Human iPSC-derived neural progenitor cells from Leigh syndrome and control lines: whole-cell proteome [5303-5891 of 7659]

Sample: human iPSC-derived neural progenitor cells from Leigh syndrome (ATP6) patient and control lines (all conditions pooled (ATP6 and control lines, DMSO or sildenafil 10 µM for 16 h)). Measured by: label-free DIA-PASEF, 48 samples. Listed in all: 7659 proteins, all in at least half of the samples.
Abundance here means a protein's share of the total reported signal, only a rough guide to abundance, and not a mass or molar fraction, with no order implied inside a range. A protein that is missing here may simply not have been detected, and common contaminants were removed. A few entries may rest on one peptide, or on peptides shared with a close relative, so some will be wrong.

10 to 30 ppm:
Actin, cytoplasmic 2 (ACTG1); Aminoacylase-1 (ACY1); ADAMTS-like protein 3 (ADAMTSL3); 2-aminoethanethiol dioxygenase (ADO); AF4/FMR2 family member 1 (AFF1); Aftiphilin (AFTPH); Nucleic acid dioxygenase ALKBH1 (ALKBH1); Alpha-methylacyl-CoA racemase (AMACR); Ankyrin-2 (ANK2); Serine/threonine-protein phosphatase 6 regulatory ankyrin repeat subunit A (ANKRD28); Ankyrin repeat domain-containing protein 49 (ANKRD49); Ankyrin repeat domain-containing protein 6 (ANKRD6); AP-4 complex subunit beta-1 (AP4B1); Apoptotic protease-activating factor 1 (APAF1); Adenomatous polyposis coli protein (APC); Serine/threonine-protein kinase A-Raf (ARAF); Rho GTPase-activating protein 32 (ARHGAP32); Rho GTPase-activating protein 39 (ARHGAP39); Rho guanine nucleotide exchange factor 10 (ARHGEF10); AT-rich interactive domain-containing protein 4A (ARID4A); ADP-ribosylation factor-like protein 5B (ARL5B); ADP-ribosylation factor-like protein 6 (ARL6); Beta-arrestin-1 (ARRB1); Arf-GAP with SH3 domain, ANK repeat and PH domain-containing protein 2 (ASAP2); Histone chaperone ASF1A (ASF1A); ATPase family AAA domain-containing protein 3B (ATAD3B); Cyclic AMP-dependent transcription factor ATF-6 alpha (ATF6); Ubiquitin-like protein ATG12 (ATG12).
Probable phospholipid-transporting ATPase IIA (ATP9A); ATP synthase mitochondrial F1 complex assembly factor 2 (ATPAF2); Ataxin-7-like protein 2 (ATXN7L2); Aurora kinase A (AURKA); Zinc-alpha-2-glycoprotein (AZGP1); Galactosylgalactosylxylosylprotein 3-beta-glucuronosyltransferase 3 (B3GAT3); Transcription regulator protein BACH1 (BACH1); BAG family molecular chaperone regulator 4 (BAG4); BRCA1-associated RING domain protein 1 (BARD1); BBSome complex member BBS1 (BBS1); BBSome complex member BBS4 (BBS4); Protein PTHB1 (BBS9); B-cell lymphoma/leukemia 10 (BCL10); Bcl-2-like protein 12 (BCL2L12); B-cell CLL/lymphoma 7 protein family member C (BCL7C); Biogenesis of lysosome-related organelles complex 1 subunit 6 (BLOC1S6); BolA-like protein 3 (BOLA3); BLOC-1-related complex subunit 8 (BORCS8); Serine/threonine-protein kinase B-raf (BRAF); Breast cancer type 1 susceptibility protein (BRCA1); Breast cancer metastasis-suppressor 1 (BRMS1); UPF0547 protein C16orf87 (C16orf87); C2 domain-containing protein 2 (C2CD2); Uncharacterized protein C6orf47 (C6orf47); C7orf26; Uncharacterized protein C9orf43 (C9orf43); Carbonic anhydrase-related protein (CA8); Calcium-binding protein 39-like (CAB39L).
CDK5 and ABL1 enzyme substrate 2 (CABLES2); Cell adhesion molecule 1 (CADM1); Calcium/calmodulin-dependent protein kinase type IV (CAMK4); Calcium/calmodulin-dependent protein kinase kinase 2 (CAMKK2); Calpain-5 (CAPN5); Calpain-7 (CAPN7); Caspase-2 (CASP2); Caspase-9 (CASP9); Coiled-coil and C2 domain-containing protein 1B (CC2D1B); Coiled-coil domain-containing protein 106 (CCDC106); Coiled-coil domain-containing protein 14 (CCDC14); Protein Daple (CCDC88C); Coiled-coil domain-containing protein 9 (CCDC9); Cyclin-H (CCNH); CD320 antigen (CD320); M-phase inducer phosphatase 3 (CDC25C); Hsp90 co-chaperone Cdc37-like 1 (CDC37L1); Cell division cycle-associated protein 2 (CDCA2); Cell division cycle-associated protein 3 (CDCA3); Cyclin-dependent kinase 17 (CDK17); Cyclin-dependent kinase 2-associated protein 1 (CDK2AP1); Mitochondrial tRNA methylthiotransferase CDK5RAP1 (CDK5RAP1); Cadherin EGF LAG seven-pass G-type receptor 1 (CELSR1); Histone H3-like centromeric protein A (CENPA); Centromere protein P (CENPP); Centromere protein S (CENPS); Centrosomal protein of 192 kDa (CEP192); Centrosomal protein of 290 kDa (CEP290).
Centrosomal protein of 89 kDa (CEP89); Ceramide synthase 5 (CERS5); Small ribosomal subunit protein mS37 (CHCHD1); E3 ubiquitin-protein ligase CHFR (CHFR); Choline kinase alpha (CHKA); Carbohydrate sulfotransferase 11 (CHST11); Cyclin-dependent kinase 2-interacting protein (CINP); Claspin (CLSPN); Cx9C motif-containing protein 4 (CMC4); Metal transporter CNNM3 (CNNM3); CCR4-NOT transcription complex subunit 11 (CNOT11); CCR4-NOT transcription complex subunit 8 (CNOT8); Consortin (CNST); Cytochrome c oxidase assembly factor 5 (COA5); Collagen alpha-1(XIV) chain (COL14A1); COMM domain-containing protein 7 (COMMD7); Ubiquinone biosynthesis O-methyltransferase, mitochondrial (COQ3); Coronin-2B (CORO2B); Cytochrome c oxidase assembly protein COX11, mitochondrial (COX11); Ciliogenesis and planar polarity effector 1 (CPLANE1); Protein cramped-like (CRAMP1); CREB-binding protein (CREBBP); Protein CREG1 (CREG1); Cysteine-rich secretory protein LCCL domain-containing 1 (CRISPLD1); Cystatin-C (CST3); Protein CUSTOS (CUSTOS); CYHR1; Dachshund homolog 2 (DACH2).
Discoidin, CUB and LCCL domain-containing protein 2 (DCBLD2); DCN1-like protein 4 (DCUN1D4); DNA damage-binding protein 2 (DDB2); Epithelial discoidin domain-containing receptor 1 (DDR1); DDX58; DENN domain-containing protein 10 (DENND10); DENN domain-containing protein 11 (DENND11); DENN domain-containing protein 5A (DENND5A); Deubiquitinase DESI2 (DESI2); Protein diaphanous homolog 2 (DIAPH2); Disco-interacting protein 2 homolog A (DIP2A); Disco-interacting protein 2 homolog C (DIP2C); DIS3-like exonuclease 1 (DIS3L); Protein kintoun (DNAAF2); DnaJ homolog subfamily B member 2 (DNAJB2); DnaJ homolog subfamily B member 4 (DNAJB4); Dynein axonemal light chain 1 (DNAL1); Dedicator of cytokinesis protein 4 (DOCK4); Dedicator of cytokinesis protein 9 (DOCK9); Histone-lysine N-methyltransferase, H3 lysine-79 specific (DOT1L); Zinc finger protein neuro-d4 (DPF1); Diphthine--ammonia ligase (DPH6); E3 ubiquitin-protein ligase DTX4 (DTX4); RNA/RNP complex-1-interacting phosphatase (DUSP11); Dymeclin (DYM); Cytoplasmic dynein 2 light intermediate chain 1 (DYNC2LI1); Transcription factor E2F4 (E2F4); Transcription factor E2F5 (E2F5).
Receptor-binding cancer antigen expressed on SiSo cells (EBAG9); Ephrin-A5 (EFNA5); Epidermal growth factor receptor (EGFR); Eukaryotic translation initiation factor 5A-1 (EIF5A); EARP and GARP complex-interacting protein 1 (EIPR1); Engulfment and cell motility protein 1 (ELMO1); Endonuclease domain-containing 1 protein (ENDOD1); Epsin-2 (EPN2); DNA excision repair protein ERCC-1 (ERCC1); ERCC6; ETS domain-containing transcription factor ERF (ERF); Endoplasmic reticulum-Golgi intermediate compartment protein 2 (ERGIC2); Electron transfer flavoprotein-ubiquinone oxidoreductase, mitochondrial (ETFDH); Exocyst complex component 6 (EXOC6); 40-kDa huntingtin-associated protein (F8A1); Protein FAM117B (FAM117B); Constitutive coactivator of PPAR-gamma-like protein 2 (FAM120C); Protein FAM177A1 (FAM177A1); FAST kinase domain-containing protein 1, mitochondrial (FASTKD1); FAST kinase domain-containing protein 3, mitochondrial (FASTKD3); F-box/LRR-repeat protein 12 (FBXL12); F-BAR domain only protein 2 (FCHO2); Fasciculation and elongation protein zeta-2 (FEZ2); FYVE, RhoGEF and PH domain-containing protein 1 (FGD1); Four and a half LIM domains protein 2 (FHL2); Polyphosphoinositide phosphatase (FIG4); Fidgetin-like protein 2 (FIGNL2); Folliculin (FLCN).
Formin-2 (FMN2); Formin-like protein 2 (FMNL2); Fibronectin (FN1); Fibronectin type III domain-containing protein 3B (FNDC3B); Focadhesin (FOCAD); Forkhead box protein P1 (FOXP1); FAD-dependent oxidoreductase domain-containing protein 2 (FOXRED2); FSD1-like protein (FSD1L); Fibrous sheath-interacting protein 1 (FSIP1); GRB2-associated-binding protein 1 (GAB1); Gamma-aminobutyric acid receptor-associated protein-like 1 (GABARAPL1); Galactokinase (GALK1); GRIP and coiled-coil domain-containing protein 1 (GCC1); GRIP and coiled-coil domain-containing protein 2 (GCC2); Gem-associated protein 7 (GEMIN7); Gem-associated protein 8 (GEMIN8); GDNF family receptor alpha-1 (GFRA1); ADP-ribosylation factor-binding protein GGA2 (GGA2); Glutathione hydrolase 7 (GGT7); Glucose-induced degradation protein 4 homolog (GID4); PDZ domain-containing protein GIPC2 (GIPC2); G kinase-anchoring protein 1 (GKAP1); Glycosyltransferase 8 domain-containing protein 1 (GLT8D1); Ganglioside GM2 activator (GM2A); Guanine nucleotide-binding protein G(I)/G(S)/G(O) subunit gamma-3 (GNG3); Glucosamine-6-phosphate deaminase 2 (GNPDA2); Golgin subfamily A member 7 (GOLGA7); GPI-anchor transamidase component GPAA1 (GPAA1).
G patch domain-containing protein 2 (GPATCH2); G-protein-signaling modulator 2 (GPSM2); Beta-adrenergic receptor kinase 1 (GRK2); General transcription factor IIH subunit 3 (GTF2H3); General transcription factor IIH subunit 5 (GTF2H5); Beta-glucuronidase (GUSB); Serine/threonine-protein kinase haspin (HASPIN); Protein deacetylase HDAC6 (HDAC6); Histone deacetylase 8 (HDAC8); Haloacid dehalogenase-like hydrolase domain-containing protein 3 (HDHD3); Probable E3 ubiquitin-protein ligase HECTD4 (HECTD4); Probable helicase with zinc finger domain (HELZ); E3 ubiquitin-protein ligase HERC2 (HERC2); Homeobox protein Hox-B4 (HOXB4); Hippocalcin-like protein 1 (HPCAL1); Iron-sulfur cluster co-chaperone protein HscB (HSCB); Heat shock protein HSP 90-alpha A2 (HSP90AA2P); Putative heat shock protein HSP 90-alpha A5 (HSP90AA5P); Inhibitor of Bruton tyrosine kinase (IBTK); Little elongation complex subunit 1 (ICE1); Interferon-induced protein with tetratricopeptide repeats 5 (IFIT5); Inverted formin-2 (INF2); Inhibitor of growth protein 3 (ING3); Type II inositol 1,4,5-trisphosphate 5-phosphatase (INPP5B); Inositol polyphosphate 5-phosphatase K (INPP5K); IQ domain-containing protein N (IQCN); IQ motif and SEC7 domain-containing protein 1 (IQSEC1); Interferon regulatory factor 2-binding protein 2 (IRF2BP2).
Ubiquitin-like protein ISG15 (ISG15); E3 ubiquitin-protein ligase Itchy homolog (ITCH); Protein jagged-1 (JAG1); Probable JmjC domain-containing histone demethylation protein 2C (JMJD1C); Histone acetyltransferase KAT5 (KAT5); Histone acetyltransferase KAT6A (KAT6A); Katanin p80 WD40 repeat-containing subunit B1 (KATNB1); BTB/POZ domain-containing protein KCTD12 (KCTD12); BTB/POZ domain-containing protein KCTD17 (KCTD17); BTB/POZ domain-containing protein KCTD9 (KCTD9); Lysine-specific demethylase 2B (KDM2B); Lysine-specific demethylase 4B (KDM4B); Lysine-specific demethylase 5C (KDM5C); Uncharacterized protein KIAA1958 (KIAA1958); Uncharacterized protein KIAA2013 (KIAA2013); Kinesin-like protein KIF18B (KIF18B); Kinesin-like protein KIF19 (KIF19); Kinesin-like protein KIF1C (KIF1C); Krueppel-like factor 13 (KLF13); Kelch-like protein 12 (KLHL12); Histone-lysine N-methyltransferase 2B (KMT2B); Histone-lysine N-methyltransferase KMT5C (KMT5C); Outer kinetochore KNL1 complex subunit KNL1 (KNL1); LINE-1 retrotransposable element ORF1 protein (L1RE1); Leukocyte receptor cluster member 1 (LENG1); LETM1 domain-containing protein 1 (LETMD1); Lipoyl synthase, mitochondrial (LIAS); LIM and senescent cell antigen-like-containing domain protein 1 (LIMS1).
Lipase maturation factor 2 (LMF2); Prelamin-A/C (LMNA); Lipoxygenase homology domain-containing protein 1 (LOXHD1); Lysyl oxidase homolog 2 (LOXL2); Lipoprotein lipase (LPL); Low-density lipoprotein receptor-related protein 2 (LRP2); Low-density lipoprotein receptor-related protein 4 (LRP4); Leucine-rich repeat-containing protein 42 (LRRC42); Volume-regulated anion channel subunit LRRC8A (LRRC8A); E3 ubiquitin-protein ligase LRSAM1 (LRSAM1); Tyrosine-protein kinase Lyn (LYN); LYR motif-containing protein 2 (LYRM2); Leucine zipper putative tumor suppressor 1 (LZTS1); Melanoma-associated antigen D1 (MAGED1); Membrane-associated guanylate kinase, WW and PDZ domain-containing protein 3 (MAGI3); Mitogen-activated protein kinase kinase kinase 20 (MAP3K20); Microtubule-associated protein 6 (MAP6); Microtubule-associated protein RP/EB family member 3 (MAPRE3); Meiosis regulator and mRNA stability factor 1 (MARF1); MAP3K12-binding inhibitory protein 1 (MBIP); Acyl-coenzyme A thioesterase MBLAC2 (MBLAC2); Proto-oncogene DBL (MCF2); Calcium uniporter regulatory subunit MCUb, mitochondrial (MCUB); Chromatin modification-related protein MEAF6 (MEAF6); Mediator of RNA polymerase II transcription subunit 11 (MED11); Mediator of RNA polymerase II transcription subunit 7 (MED7); Methionine aminopeptidase 1D, mitochondrial (METAP1D); Methylated-DNA--protein-cysteine methyltransferase (MGMT).
MICOS complex subunit MIC10 (MICOS10); MICOS complex subunit MIC13 (MICOS13); MIEF1; Mis18-binding protein 1 (MIS18BP1); Myeloid leukemia factor 1 (MLF1); Protein AF-10 (MLLT10); Cobalamin trafficking protein CblD (MMADHC); Matrix metalloproteinase-15 (MMP15); MOB kinase activator 3B (MOB3B); Molybdenum cofactor biosynthesis protein 1 (MOCS1); Protein MON2 homolog (MON2); Small ribosomal subunit protein uS3m (MRPS24); Myocardin-related transcription factor A (MRTFA); Mitochondrial amidoxime-reducing component 1 (MTARC1); Mitochondrial amidoxime reducing component 2 (MTARC2); Mdm2-binding protein (MTBP); Transcription termination factor 1, mitochondrial (MTERF1); Methenyltetrahydrofolate synthase domain-containing protein (MTHFSD); Myotubularin-related protein 10 (MTMR10); Phosphatidylinositol-3,5-bisphosphate 3-phosphatase MTMR4 (MTMR4); Myosin-14 (MYH14); NEDD4-binding protein 1 (N4BP1); NEDD4-binding protein 2 (N4BP2); N6AMT1; N-alpha-acetyltransferase 16, NatA auxiliary subunit (NAA16); ATP-dependent (S)-NAD(P)H-hydrate dehydratase (NAXD); Neurobeachin (NBEA); Neutral cholesterol ester hydrolase 1 (NCEH1).
NADH dehydrogenase [ubiquinone] 1 alpha subcomplex assembly factor 3 (NDUFAF3); Arginine-hydroxylase NDUFAF5, mitochondrial (NDUFAF5); NADH dehydrogenase [ubiquinone] 1 beta subcomplex subunit 1 (NDUFB1); Protein kinase C-binding protein NELL2 (NELL2); Nuclear envelope integral membrane protein 1 (NEMP1); Sialidase-1 (NEU1); Nuclear factor of activated T-cells, cytoplasmic 3 (NFATC3); Nuclear factor NF-kappa-B p100 subunit (NFKB2); Transcriptional repressor NF-X1 (NFX1); Nuclear transcription factor Y subunit alpha (NFYA); NHS-like protein 1 (NHSL1); Nischarin (NISCH); NF-kappa-B inhibitor-interacting Ras-like protein 1 (NKIRAS1); Neuroligin-3 (NLGN3); Neuroligin-4, X-linked (NLGN4X); Nucleolar protein 4-like (NOL4L); Neurogenic locus notch homolog protein 1 (NOTCH1); Protein NPAT (NPAT); Histone-lysine N-methyltransferase, H3 lysine-36 specific (NSD1); Non-structural maintenance of chromosomes element 4 homolog A (NSMCE4A); 7-methylguanosine phosphate-specific 5'-nucleotidase (NT5C3B); 5'-nucleotidase domain-containing protein 4 (NT5DC4); Protein N-terminal glutamine amidohydrolase (NTAQ1); Diphosphoinositol polyphosphate phosphohydrolase 1 (NUDT3); FMR1-interacting protein NUFIP1 (NUFIP1); Protein numb homolog (NUMB); Metalloendopeptidase OMA1, mitochondrial (OMA1); Origin recognition complex subunit 1 (ORC1).
OTU domain-containing protein 7B (OTUD7B); Oxidoreductase NAD-binding domain-containing protein 1 (OXNAD1); Oxidation resistance protein 1 (OXR1); Prolyl 3-hydroxylase 3 (P3H3); PAXIP1-associated glutamate-rich protein 1 (PAGR1); Peptidyl-glycine alpha-amidating monooxygenase (PAM); PAN2-PAN3 deadenylation complex catalytic subunit PAN2 (PAN2); PAN2-PAN3 deadenylation complex subunit PAN3 (PAN3); Poly(A) polymerase gamma (PAPOLG); Protein mono-ADP-ribosyltransferase PARP16 (PARP16); PAS domain-containing serine/threonine-protein kinase (PASK); PRKC apoptosis WT1 regulator protein (PAWR); Protocadherin-18 (PCDH18); Polycomb group RING finger protein 1 (PCGF1); Peroxisomal trans-2-enoyl-CoA reductase (PECR); Profilin-3 (PFN3); Progesterone receptor (PGR); PHD finger protein 20 (PHF20); Phosphorylase b kinase regulatory subunit alpha, liver isoform (PHKA2); Pleckstrin homology-like domain family A member 3 (PHLDA3); Pleckstrin homology-like domain family B member 1 (PHLDB1); PHD and RING finger domain-containing protein 1 (PHRF1); E3 SUMO-protein ligase PIAS1 (PIAS1); Progesterone-induced-blocking factor 1 (PIBF1); GPI ethanolamine phosphate transferase 2, catalytic subunit (PIGG); Phosphatidylinositol 3-kinase regulatory subunit gamma (PIK3R3); Phosphatidylinositol 4-phosphate 5-kinase type-1 gamma (PIP5K1C); E3 ubiquitin-protein ligase Praja-1 (PJA1).
Zinc finger protein PLAGL2 (PLAGL2); Phospholipase D2 (PLD2); Pleckstrin homology domain-containing family F member 2 (PLEKHF2); Pleckstrin homology domain-containing family O member 2 (PLEKHO2); Phosphomannomutase 1 (PMM1); DNA polymerase epsilon subunit 2 (POLE2); DNA polymerase kappa (POLK); DNA-directed RNA polymerase III subunit RPC7 (POLR3G); DNA-directed RNA polymerase III subunit RPC7-like (POLR3GL); DNA-directed RNA polymerase III subunit RPC10 (POLR3K); Protection of telomeres protein 1 (POT1); Protoporphyrinogen oxidase (PPOX); Protein phosphatase 1 regulatory subunit 12C (PPP1R12C); Protein phosphatase 1 regulatory subunit 1A (PPP1R1A); Serine/threonine-protein phosphatase 2A 56 kDa regulatory subunit alpha isoform (PPP2R5A); Serine/threonine-protein phosphatase 2B catalytic subunit gamma isoform (PPP3CC); Serine/threonine-protein phosphatase 4 catalytic subunit (PPP4C); PR domain zinc finger protein 10 (PRDM10); PR domain zinc finger protein 15 (PRDM15); Phosphatidylinositol 3,4,5-trisphosphate-dependent Rac exchanger 1 protein (PREX1); 5'-AMP-activated protein kinase subunit beta-2 (PRKAB2); Peripherin (PRPH); Protein PRR14L (PRR14L); Proline-rich protein 36 (PRR36); Inactive serine protease 35 (PRSS35); PH and SEC7 domain-containing protein 3 (PSD3); Pentatricopeptide repeat-containing protein 1, mitochondrial (PTCD1); Pentatricopeptide repeat-containing protein 2, mitochondrial (PTCD2).
Tyrosine-protein phosphatase non-receptor type 9 (PTPN9); Pseudouridylate synthase PUS7L (PUS7L); PWWP domain-containing DNA repair factor 3A (PWWP3A); 2-phosphoxylose phosphatase 1 (PXYLP1); Rab11 family-interacting protein 1 (RAB11FIP1); Rab9 effector protein with kelch motifs (RABEPK); RABGAP1L; Geranylgeranyl transferase type-2 subunit beta (RABGGTB); Guanine nucleotide exchange factor MSS4 (RABIF); DNA repair protein RAD51 homolog 3 (RAD51C); DNA repair and recombination protein RAD54-like (RAD54L); Ral GTPase-activating protein subunit alpha-1 (RALGAPA1); Ribosomal biogenesis factor (RBIS); E3 ubiquitin-protein ligase RBX1 (RBX1); Riboflavin kinase (RFK); DNA-binding protein RFX5 (RFX5); DNA-binding protein RFX7 (RFX7); RAB6A-GEF complex partner protein 2 (RGP1); Regulator of G-protein signaling 10 (RGS10); Rapamycin-insensitive companion of mTOR (RICTOR); Serine/threonine-protein kinase RIO3 (RIOK3); Ribonuclease H2 subunit B (RNASEH2B); Rho-related GTP-binding protein RhoN (RND2); E3 ubiquitin-protein ligase RNF138 (RNF138); RING finger protein 145 (RNF145); E3 ubiquitin-protein ligase RNF168 (RNF168); Ribonuclease P protein subunit p21 (RPP21); RUN and FYVE domain-containing protein 2 (RUFY2).
Deoxynucleoside triphosphate triphosphohydrolase SAMHD1 (SAMHD1); Thialysine N-epsilon-acetyltransferase (SAT2); Succinate dehydrogenase assembly factor 2, mitochondrial (SDHAF2); Signal peptidase complex catalytic subunit SEC11C (SEC11C); Sentrin-specific protease 7 (SENP7); Shugoshin 1 (SGO1); Shugoshin 2 (SGO2); SH3 domain-binding protein 5-like (SH3BP5L); Sialate O-acetylesterase (SIAE); E3 ubiquitin-protein ligase SIAH1 (SIAH1); Serine/threonine-protein kinase SIK2 (SIK2); Suppressor of IKBKE 1 (SIKE1); Excitatory amino acid transporter 2 (SLC1A2); Long-chain fatty acid transport protein 1 (SLC27A1); Proton-coupled zinc antiporter SLC30A5 (SLC30A5); High affinity copper uptake protein 1 (SLC31A1); Solute carrier family 35 member F6 (SLC35F6); Solute carrier family 38 member 10 (SLC38A10); Metal cation symporter ZIP14 (SLC39A14); Large neutral amino acids transporter small subunit 4 (SLC43A2); Sodium bicarbonate cotransporter 3 (SLC4A7); Probable RNA polymerase II nuclear localization protein SLC7A6OS (SLC7A6OS); Mothers against decapentaplegic homolog 5 (SMAD5); Stromal membrane-associated protein 1 (SMAP1); Essential MCU regulator, mitochondrial (SMDT1); Protein-lysine N-methyltransferase SMYD4 (SMYD4); Synaptosomal-associated protein 25 (SNAP25); Sorting nexin-11 (SNX11).
Sorting nexin-25 (SNX25); Sorting nexin-33 (SNX33); Sortilin-related receptor (SORL1); Transcription factor SOX-12 (SOX12); Transcription factor SOX-13 (SOX13); Transcription factor SOX-5 (SOX5); Spatacsin (SPG11); Spindlin interactor and repressor of chromatin-binding protein (SPINDOC); Protein spire homolog 1 (SPIRE1); SREBP regulating gene protein (SPRING1); SPRY domain-containing protein 7 (SPRYD7); SLIT-ROBO Rho GTPase-activating protein 1 (SRGAP1); Protein SSXT (SS18); Single-stranded DNA-binding protein 3 (SSBP3); StAR-related lipid transfer protein 3 (STARD3); Serine/threonine-protein kinase 25 (STK25); Serine/threonine-protein kinase 38-like (STK38L); Storkhead-box protein 2 (STOX2); Striatin-interacting protein 2 (STRIP2); Syntaxin-1B (STX1B); Syntaxin-2 (STX2); SUN domain-containing ossification factor (SUCO); Small VCP/p97-interacting protein (SVIP); Synaptojanin-1 (SYNJ1); TGF-beta-activated kinase 1 and MAP3K7-binding protein 2 (TAB2); Transforming acidic coiled-coil-containing protein 1 (TACC1); Transcriptional adapter 2-beta (TADA2B); Transcription initiation factor TFIID subunit 11 (TAF11).
TATA box-binding protein-associated factor RNA polymerase I subunit B (TAF1B); Transcription initiation factor TFIID subunit 3 (TAF3); T-cell activation Rho GTPase-activating protein (TAGAP); TRAF family member-associated NF-kappa-B activator (TANK); Deoxyribonuclease TATDN3 (TATDN3); TBC1 domain family member 20 (TBC1D20); Transcription elongation factor A protein 2 (TCEA2); Transcription elongation factor A protein-like 4 (TCEAL4); Transcription elongation factor A N-terminal and central domain-containing protein 2 (TCEANC2); Transcription factor 12 (TCF12); Transcription factor 7-like 1 (TCF7L1); Transcription factor 7-like 2 (TCF7L2); Tectonin beta-propeller repeat-containing protein 1 (TECPR1); Transcription elongation factor, mitochondrial (TEFM); Telomere length regulation protein TEL2 homolog (TELO2); Teneurin-4 (TENM4); Transcription factor AP-4 (TFAP4); Acyl-coenzyme A thioesterase THEM4 (THEM4); Transducin-like enhancer protein 1 (TLE1); Serine/threonine-protein kinase tousled-like 2 (TLK2); Transmembrane protein 131-like (TMEM131L); Transmembrane protein 132A (TMEM132A); Putative divalent cation/proton antiporter TMEM165 (TMEM165); Transmembrane protein 192 (TMEM192); Transmembrane protein 223 (TMEM223); Tropomodulin-2 (TMOD2); Thioredoxin-related transmembrane protein 4 (TMX4); Tonsoku-like protein (TONSL).
DNA topoisomerase 3-alpha (TOP3A); Torsin-1B (TOR1B); Thymocyte selection-associated high mobility group box protein TOX (TOX); Cellular tumor antigen p53 (TP53); Trafficking kinesin-binding protein 1 (TRAK1); Trafficking protein particle complex subunit 10 (TRAPPC10); tRNA (cytosine(38)-C(5))-methyltransferase (TRDMT1); E3 ubiquitin-protein ligase TRIM32 (TRIM32); Pachytene checkpoint protein 2 homolog (TRIP13); tRNA methyltransferase 10 homolog A (TRMT10A); tRNA:m(4)X modification enzyme TRM13 homolog (TRMT13); tRNA (adenine(58)-N(1))-methyltransferase catalytic subunit TRMT61A (TRMT61A); TSC22 domain family protein 4 (TSC22D4); tRNA-splicing endonuclease subunit Sen54 (TSEN54); TTC26; Tetratricopeptide repeat protein 39C (TTC39C); Tetratricopeptide repeat protein 8 (TTC8); Tubulin beta-8 chain (TUBB8); Gamma-tubulin complex component 4 (TUBGCP4); Tubby-related protein 3 (TULP3); Ubinuclein-1 (UBN1); E3 ubiquitin-protein ligase UBR3 (UBR3); UBX domain-containing protein 6 (UBXN6); RING finger protein unkempt homolog (UNK); UROS; Ubiquitin carboxyl-terminal hydrolase 1 (USP1); Ubiquitin carboxyl-terminal hydrolase 40 (USP40); Protein UXT (UXT).
Vesicle-associated membrane protein 4 (VAMP4); Valine--tRNA ligase, mitochondrial (VARS2); Vacuolar protein sorting-associated protein 52 homolog (VPS52); von Willebrand factor A domain-containing protein 5A (VWA5A); Tryptophan--tRNA ligase, mitochondrial (WARS2); WASH complex subunit 2C (WASHC2C); WD repeat and coiled-coil-containing protein (WDCP); WD repeat and FYVE domain-containing protein 2 (WDFY2); WD repeat and FYVE domain-containing protein 3 (WDFY3); WD repeat-containing protein 11 (WDR11); WD repeat-containing protein 13 (WDR13); WD repeat domain phosphoinositide-interacting protein 3 (WDR45B); tRNA (34-2'-O)-methyltransferase regulator WDR6 (WDR6); Wee1-like protein kinase (WEE1); WD repeat domain phosphoinositide-interacting protein 2 (WIPI2); Telomerase Cajal body protein 1 (WRAP53); E3 ubiquitin-protein ligase XIAP (XIAP); Exportin-6 (XPO6); Ubiquitin thioesterase OTU1 (YOD1); ZADH2; E3 SUMO-protein ligase ZBED1 (ZBED1); Zinc finger BED domain-containing protein 4 (ZBED4); Zinc finger and BTB domain-containing protein 1 (ZBTB1); Zinc finger and BTB domain-containing protein 11 (ZBTB11); Zinc finger and BTB domain-containing protein 21 (ZBTB21); Zinc finger and BTB domain-containing protein 5 (ZBTB5); Zinc finger CCCH domain-containing protein 8 (ZC3H8); Zinc finger C4H2 domain-containing protein (ZC4H2).
rRNA N(6)-adenosine-methyltransferase ZCCHC4 (ZCCHC4); Palmitoyltransferase ZDHHC13 (ZDHHC13); Palmitoyltransferase ZDHHC16 (ZDHHC16); AN1-type zinc finger protein 1 (ZFAND1); Zinc finger homeobox protein 4 (ZFHX4); Zinc finger FYVE domain-containing protein 1 (ZFYVE1); Zinc finger FYVE domain-containing protein 26 (ZFYVE26); Zinc fingers and homeoboxes protein 1 (ZHX1); Zinc finger matrin-type protein 3 (ZMAT3); Zinc finger protein 195 (ZNF195); E3 SUMO-protein ligase ZNF451 (ZNF451); Zinc finger protein 483 (ZNF483); Zinc finger protein 507 (ZNF507); Zinc finger protein 536 (ZNF536); Zinc finger protein 568 (ZNF568); Zinc finger protein 592 (ZNF592); Zinc finger protein 660 (ZNF660); Zinc finger protein 664 (ZNF664); Zinc finger protein 667 (ZNF667); Zinc finger protein 691 (ZNF691); Zinc finger protein 724 (ZNF724); Zinc finger protein 770 (ZNF770); Zinc finger protein 8 (ZNF8); Zinc finger protein 865 (ZNF865); Protein ZNRD2 (ZNRD2); Zinc finger and SCAN domain-containing protein 18 (ZSCAN18); Zinc finger and SCAN domain-containing protein 26 (ZSCAN26); Protein zyg-11 homolog B (ZYG11B).
ZZ-type zinc finger-containing protein 3 (ZZZ3).